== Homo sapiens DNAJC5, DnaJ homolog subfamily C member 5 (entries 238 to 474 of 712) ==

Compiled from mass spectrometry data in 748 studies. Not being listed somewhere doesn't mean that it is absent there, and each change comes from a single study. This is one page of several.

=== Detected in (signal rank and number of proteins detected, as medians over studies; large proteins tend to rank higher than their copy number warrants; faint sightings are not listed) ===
- stem cell-derived cerebral organoids — rank 2500 of 5600 (1 study)
- DKFZ-BT40 cells — rank 2600 of 5600 (1 study)
- iPSC-derived microglia — rank 2400 of 4800 (4 studies, 690 to 3100)
- mature monocyte-derived dendritic cells — rank 2100 of 3800 (1 study)
- Patu-T cells — rank 1800 of 2800 (1 study)
- T47D cells — rank 2500 of 5200 (2 studies, 2400 to 2600)
- KYSE-270 cells — rank 3100 of 8300 (1 study)
- THP-1 cells (Homo sapiens with Semliki Forest virus) — rank 2400 of 4900 (1 study)
- pericytes — rank 2800 of 6500 (1 study)
- HCCLM3 cells — rank 2700 of 5800 (1 study)
- Caco-2 cells (Homo sapiens with Severe acute respiratory syndrome coronavirus 2) — rank 2500 of 5200 (3 studies, 1600 to 3200)
- A431 cells — rank 2700 of 6200 (2 studies, 2200 to 3200)
- tumor-associated macrophages — rank 2400 of 4700 (2 studies, 1300 to 3500)
- Calu-3 cells — rank 3000 of 7400 (2 studies, 2200 to 3800)
- SW480 and SW620 cells — rank 2100 of 3700 (1 study)
- iPSC-derived cardiac cells — rank 2900 of 6800 (1 study)
- hepatocyte-like cells — rank 2000 of 3300 (1 study)
- VCaP cells — rank 2800 of 6300 (2 studies, 2300 to 3300)
- SKOV3-IP1 cells — rank 2800 of 6300 (1 study)
- Ishikawa cells — rank 2600 of 5400 (2 studies, 1400 to 3900)
- peripheral blood AML blasts — rank 2700 of 5500 (1 study)
- Capan-2 cells — rank 2500 of 4900 (1 study)
- skull — rank 2600 of 5100 (1 study)
- NCI-H1975 cells — rank 3200 of 7900 (1 study)
- SCC-25 cells — rank 2100 of 3300 (1 study)
- Huh7 cells (Homo sapiens with SARS coronavirus) — rank 2900 of 6500 (1 study)
- MCF7 cells — rank 2600 of 5000 (19 studies, middle half 2000 to 3400)
- heart left ventricle — rank 3000 of 6800 (2 studies, 2700 to 3300)
- lung tumor — rank 3000 of 6600 (3 studies, 1400 to 3600)
- KBM-7 cells — rank 3200 of 7500 (1 study)
- BT-549 cells — rank 3100 of 7200 (2 studies, 2100 to 4200)
- monocyte-derived mature dendritic cells (Homo sapiens with Human alphaherpesvirus 2) — rank 2300 of 3900 (1 study)
- LM3 cells — rank 2700 of 5300 (1 study)
- mature monocyte-derived dendritic cells (Homo sapiens with human herpesvirus 2) — rank 2300 of 3800 (1 study)
- ovarian tumor — rank 3200 of 7300 (3 studies, 2800 to 3600)
- HFFF-TERT fibroblasts (Homo sapiens with human cytomegalovirus) — rank 3200 of 7300 (1 study)
- skin fibroblasts — rank 2400 of 4300 (2 studies, 1700 to 3200)
- monocyte-derived mature dendritic cells — rank 2300 of 3900 (1 study)
- EOL-1 cells — rank 2800 of 5900 (1 study)
- breast tumor — rank 2100 of 3200 (1 study)
- Jurkat cells — rank 3200 of 7500 (7 studies, 2800 to 5200)
- MDA-MB-468 cells — rank 3500 of 8800 (2 studies, 3100 to 3800)
- HT-1080 cells — rank 3000 of 6600 (4 studies, 2100 to 4000)
- iPSC-derived dopaminergic neurons — rank 3500 of 8800 (1 study)
- Kasumi-1 cells — rank 2900 of 5900 (1 study)
- synovial fibroblasts — rank 2900 of 6000 (1 study)
- myoblasts (Homo sapiens with Zika virus) — rank 2200 of 3300 (1 study)
- HaCaT cells (Homo sapiens with Human alphaherpesvirus 1) — rank 2900 of 5800 (1 study)
- 22Rv1 cells — rank 2700 of 5200 (3 studies, 1900 to 4100)
- monocyte-derived mature dendritic cells (Homo sapiens with Human alphaherpesvirus 1) — rank 2400 of 3900 (1 study)
- HMC3 cells — rank 3400 of 8100 (2 studies, 1300 to 5500)
- Calu-3 cells (Homo sapiens with Severe acute respiratory syndrome coronavirus 2) — rank 3300 of 7400 (3 studies, 2600 to 4200)
- SNU-423 cells — rank 3100 of 6600 (1 study)
- NALM-6 cells — rank 3400 of 8100 (1 study)
- HEK293 cells — rank 3200 of 6900 (24 studies, middle half 2300 to 4000)
- testis — rank 2900 of 5700 (1 study)
- pancreatic stellate cells — rank 2500 of 4200 (1 study)
- AML cells — rank 3000 of 6000 (3 studies, 1300 to 4200)
- renal proximal tubular epithelial cells — rank 3100 of 6400 (1 study)
- peripheral blood leukemia cells — rank 2900 of 5600 (3 studies, 2300 to 3400)
- A549 cells (Homo sapiens with Influenza A virus) — rank 3600 of 8600 (3 studies, 3200 to 4200)
- MelJuso cells — rank 2300 of 3400 (1 study)
- SaOS-2 cells — rank 3200 of 7000 (1 study)
- kidney — rank 2200 of 3200 (3 studies, 1500 to 2300)
- Caki-2 cells — rank 2200 of 3300 (1 study)
- AC16 cells — rank 3100 of 6500 (2 studies, 2400 to 3900)
- OECM-1 cells — rank 3200 of 6700 (1 study)
- CD4+ CAR-T cells — rank 2800 of 5100 (1 study)
- HSC-6 cells — rank 2200 of 3200 (1 study)
- K029A cells — rank 3200 of 6600 (1 study)
- colon mucosa — rank 2700 of 4600 (2 studies, 2000 to 3300)
- SW620 cells — rank 3300 of 7200 (2 studies, 3000 to 3700)
- HUVEC — rank 3400 of 7500 (4 studies, 1600 to 5600)
- OCI-AML5 cells — rank 3000 of 5900 (1 study)
- LS1034 cells — rank 3500 of 7900 (1 study)
- A549-ACE2 cells (Homo sapiens with Severe acute respiratory syndrome coronavirus 2) — rank 3100 of 6000 (2 studies)
- activated CD4+ T cells — rank 2300 of 3400 (1 study)
- neural stem cells — rank 3600 of 8400 (2 studies, 3100 to 4200)
- OE33 cells — rank 2700 of 4600 (2 studies, 1600 to 3800)
- organotypic epidermis — rank 3200 of 6700 (1 study)
- CD34+ bone marrow cells — rank 2500 of 4100 (1 study)
- HepG2 cells — rank 3300 of 6700 (15 studies, middle half 2500 to 3900)
- iPSC-derived neurons — rank 3300 of 6800 (4 studies, 1200 to 4400)
- hTERT RPE-1 cells — rank 3500 of 7800 (2 studies, 2900 to 4100)
- anterior lens capsule — rank 3000 of 5500 (1 study)
- pancreatic duct-like organoids — rank 2800 of 5000 (2 studies, 1800 to 3900)
- intestinal organoid monolayers (Homo sapiens with microbial community) — rank 3200 of 6300 (1 study)
- liver — rank 2800 of 4800 (8 studies, middle half 1400 to 3200)
- perirhinal cortex — rank 2800 of 4900 (1 study)
- HCT116 cells — rank 3100 of 6000 (17 studies, middle half 2500 to 3800)
- NCI-H1650 cells — rank 2300 of 3300 (1 study)
- induced regulatory T cells — rank 2400 of 3500 (1 study)
- BEAS-2B cells — rank 2900 of 5200 (2 studies, 1500 to 4400)
- trophoblast stem cells — rank 2900 of 5200 (2 studies, 2500 to 3300)
- BE(2)-C cells — rank 3500 of 7400 (1 study)
- 1321N1 cells — rank 4200 of 11000 (1 study)
- HPAC cells — rank 3200 of 6100 (1 study)
- colorectal tumor — rank 4100 of 10000 (1 study)
- iPSC-derived macrophages — rank 2800 of 4500 (4 studies, 1200 to 3500)
- SIG-M5 cells — rank 3100 of 5800 (1 study)
- synovial membrane — rank 3400 of 7000 (1 study)
- blastocyst — rank 3100 of 5800 (1 study)
- OV81.2 cells — rank 3500 of 7200 (1 study)
- U937 cells — rank 3000 of 5400 (4 studies, 2500 to 4700)
- induced pluripotent stem cells — rank 3700 of 8100 (5 studies, 1500 to 6700)
- A549-ACE2 cells (Homo sapiens with Severe acute respiratory syndrome-related coronavirus) — rank 3200 of 5700 (1 study)
- UM-UC-3 cells — rank 3000 of 5200 (1 study)
- MV4-11 cells — rank 3400 of 6700 (5 studies, 2100 to 6600)
- patient-derived glioblastoma cells — rank 2700 of 4100 (1 study)
- HFFF2 cells (Homo sapiens with Human betaherpesvirus 5) — rank 3500 of 6800 (1 study)
- low-grade serous ovarian carcinoma cell lines — rank 3100 of 5500 (1 study)
- bone marrow mesenchymal stromal cells — rank 2900 of 4800 (2 studies, 2500 to 3300)
- HEK293T cells — rank 3300 of 6300 (16 studies, middle half 2400 to 3700)
- blood platelets — rank 2700 of 4100 (1 study)
- A549-ACE2 cells — rank 3300 of 6000 (2 studies, 3200 to 3300)
- thoracic aorta — rank 3500 of 6800 (1 study)
- prostate — rank 2900 of 4700 (2 studies, 1300 to 4400)
- exocrine pancreas — rank 3200 of 5800 (2 studies, 2800 to 3700)
- renal proximal tubular epithelial cells (Homo sapiens with BK polyomavirus) — rank 3400 of 6400 (1 study)
- HT-29 cells — rank 3700 of 7500 (5 studies, 2400 to 5700)
- T cells — rank 3000 of 5100 (1 study)
- LNCaP cells — rank 3400 of 6400 (4 studies, 2100 to 4300)
- NCI-H292 cells — rank 3300 of 6000 (1 study)
- A549 cells (Homo sapiens with Influenza B virus) — rank 3100 of 5300 (1 study)
- HaCaT cells — rank 3900 of 8400 (3 studies, 2700 to 5700)
- T-ALL cells — rank 3700 of 7500 (1 study)
- K562 cells — rank 3600 of 7200 (10 studies, middle half 2600 to 4000)
- aortic endothelial cells — rank 3300 of 6100 (2 studies, 2100 to 4600)
- SET-2 cells — rank 3300 of 5900 (1 study)
- KG-1 cells — rank 3300 of 6000 (1 study)
- NCI-H660 cells — rank 4200 of 9500 (1 study)
- RC-K8 cells — rank 3800 of 7800 (1 study)
- fibroblasts (Homo sapiens with Human betaherpesvirus 5) — rank 3600 of 6900 (1 study)
- HFF-1 cells (Homo sapiens with Human betaherpesvirus 5) — rank 3100 of 5100 (1 study)
- SW1463 cells — rank 4000 of 8600 (1 study)
- HFF-1 cells — rank 3200 of 5400 (3 studies, 2200 to 4200)
- LPS141 cells — rank 3500 of 6600 (1 study)
- pelvis bone marrow — rank 3200 of 5500 (1 study)
- HSMM-C3 cells — rank 2800 of 4100 (1 study)
- germinal vesicle oocytes — rank 3400 of 6000 (1 study)
- choroid plexus organoids — rank 3500 of 6300 (1 study)
- KCNR cells — rank 4100 of 8700 (1 study)
- AsPC-1 cells — rank 3000 of 4600 (2 studies, 1700 to 4200)
- LS180 cells — rank 4600 of 11000 (1 study)
- AML blasts — rank 3300 of 5800 (2 studies, 2700 to 3900)
- NCI-H1568 cells — rank 3700 of 7200 (1 study)
- MAST109 cells — rank 4100 of 8700 (1 study)
- MM6 cells — rank 3400 of 5900 (1 study)
- SK-BR-3 cells — rank 2900 of 4500 (2 studies, 2100 to 3700)
- KG-1a cells — rank 3400 of 6000 (1 study)
- UT-7 cells — rank 3400 of 5900 (1 study)
- SUM159PT cells — rank 3500 of 6400 (2 studies, 3200 to 3900)
- A549 cells — rank 3700 of 6900 (17 studies, middle half 3100 to 4000)
- medulloblastoma — rank 3800 of 7200 (1 study)
- blood outgrowth endothelial cells — rank 4100 of 8300 (1 study)
- TEX cells — rank 3700 of 6800 (1 study)
- NCI-H2030 cells — rank 3400 of 5600 (2 studies, 2900 to 3800)
- embryonic stem cells — rank 4300 of 9000 (3 studies, 2800 to 6100)
- ML-2 cells — rank 3400 of 5800 (1 study)
- mobilized peripheral blood CD34+ cells — rank 4100 of 8300 (1 study)
- vertebra bone marrow — rank 3400 of 5400 (1 study)
- Huh7 cells (Homo sapiens with Severe acute respiratory syndrome coronavirus 2) — rank 4000 of 7600 (1 study)
- HAP1 cells — rank 3900 of 7200 (5 studies, 1900 to 5800)
- induced neurons — rank 4000 of 7600 (3 studies, 1300 to 5300)
- SH-SY5Y cells — rank 4200 of 8100 (8 studies, middle half 2600 to 5100)
- Hep3B2.1-7 cells — rank 3700 of 6600 (1 study)
- cardiac endothelial cells — rank 4200 of 8400 (1 study)
- naive T cells — rank 3400 of 5400 (1 study)
- 1BR3-hTERT cells — rank 4000 of 7400 (1 study)
- prostate cancer organoids — rank 3900 of 7100 (1 study)
- ME-1 cells — rank 3500 of 5800 (1 study)
- U2OS cells — rank 3900 of 7000 (6 studies, 2400 to 5400)
- glioblastoma cells — rank 4000 of 7200 (3 studies, 4000 to 4300)
- liver metastasis — rank 3900 of 7000 (1 study)
- RD cells — rank 4100 of 7700 (2 studies, 2500 to 5800)
- A549 cells (Homo sapiens with Simian adenovirus Y25 with Severe acute respiratory syndrome coronavirus 2) — rank 3800 of 6400 (1 study)
- TIG-3 cells — rank 3900 of 6700 (1 study)
- BT40 cells — rank 3200 of 4600 (1 study)
- PC-3 cells — rank 4100 of 7500 (5 studies, 1300 to 5200)
- enteroids — rank 3800 of 6300 (1 study)
- SD-1 cells — rank 3600 of 5700 (1 study)
- GP2d cells — rank 4000 of 6700 (1 study)
- MM.1S cells — rank 4100 of 7100 (2 studies, 3000 to 5100)
- Huh7 cells — rank 4200 of 7600 (7 studies, 1400 to 6500)
- Mast97 cells — rank 4500 of 8700 (1 study)
- iPSC-derived myoblasts — rank 3700 of 5700 (1 study)
- Huh1 cells — rank 3700 of 5900 (2 studies, 2400 to 5000)
- CD4+ T cells — rank 4300 of 7700 (2 studies, 3200 to 5400)
- intestinal epithelial cell monolayers — rank 3600 of 5500 (1 study)
- jejunal enterocytes — rank 3800 of 6200 (1 study)
- 293T cells (Homo sapiens with Severe acute respiratory syndrome coronavirus 2) — rank 4300 of 7600 (1 study)
- SK-MEL-2 cells — rank 4000 of 6600 (1 study)
- H441 cells — rank 4300 of 7700 (2 studies, 3100 to 5500)
- A-498 cells — rank 4200 of 7400 (1 study)
- articular chondrocytes — rank 4200 of 7200 (1 study)
- RCC4 cells — rank 3900 of 6300 (1 study)
- 293T cells — rank 4300 of 7600 (1 study)
- brain microvascular endothelial cells — rank 4000 of 6500 (2 studies, 3300 to 4800)
- MEG-01 cells — rank 4300 of 7300 (2 studies, 3800 to 4700)
- Ramos cells — rank 4100 of 6700 (2 studies, 3900 to 4300)
- MIA PaCa-2 cells — rank 4100 of 6500 (4 studies, 3300 to 5700)
- gingival fibroblasts (Homo sapiens with Human alphaherpesvirus 1) — rank 3600 of 5200 (1 study)
- cultured cancer cells — rank 4600 of 8300 (1 study)
- HFFF-TERT fibroblasts (Homo sapiens with Human betaherpesvirus 5) — rank 4500 of 7800 (1 study)
- RS4;11 cells — rank 3900 of 5800 (1 study)
- liver endothelial cells — rank 4700 of 8400 (1 study)
- skin organoid epidermis — rank 4300 of 7100 (1 study)
- fibroblasts (Homo sapiens with human cytomegalovirus) — rank 4200 of 6600 (1 study)
- fibroblasts — rank 4400 of 7000 (4 studies, 2500 to 5000)
- myocardium — rank 4000 of 6000 (1 study)
- hESC-derived organoids — rank 4400 of 7200 (1 study)
- colon organoids — rank 4600 of 7400 (1 study)
- kidney endothelial cells — rank 4900 of 8500 (1 study)
- LM2 cells — rank 4500 of 7400 (1 study)
- NCI-H929 cells — rank 4900 of 8500 (1 study)
- lung endothelial cells — rank 4900 of 8500 (1 study)
- breast — rank 4100 of 5900 (1 study)
- cultured breast cell line — rank 4400 of 6900 (1 study)
- T24 cells — rank 4300 of 6400 (2 studies, 2000 to 6600)
- SK-N-BE(2) cells — rank 4400 of 6600 (2 studies, 3700 to 5000)
- brain endothelial cells — rank 5000 of 8500 (1 study)
- HEK293 Flp-In cells — rank 5100 of 8400 (1 study)
- jejunal enteroids — rank 4600 of 6700 (1 study)
- lymphoma cell lines — rank 5400 of 9100 (1 study)
- fibroblasts (Homo sapiens with Murine respirovirus) — rank 4900 of 7300 (1 study)
- melanoma cells — rank 4900 of 7400 (1 study)
- prostate cancer cells — rank 5600 of 9600 (1 study)
- JJN-3 cells — rank 5300 of 8400 (1 study)
- cholangiocytes — rank 5000 of 7500 (1 study)
- urothelial cells — rank 5200 of 7500 (1 study)
- endothelial colony forming cells — rank 5600 of 8300 (1 study)
- trophectoderm-like cells — rank 6000 of 8600 (1 study)
- embryoid bodies — rank 6500 of 9500 (1 study)

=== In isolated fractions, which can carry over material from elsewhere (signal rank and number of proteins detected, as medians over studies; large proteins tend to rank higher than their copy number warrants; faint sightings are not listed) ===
- brain white matter, myelin — rank 120 of 4600 (1 study)
- hippocampus, RIPA buffer extract — rank 140 of 4200 (1 study)
- brain, extracellular vesicles — rank 110 of 2400 (2 studies, 79 to 150)
- NBL-S cells, plasma membrane — rank 180 of 4800 (1 study)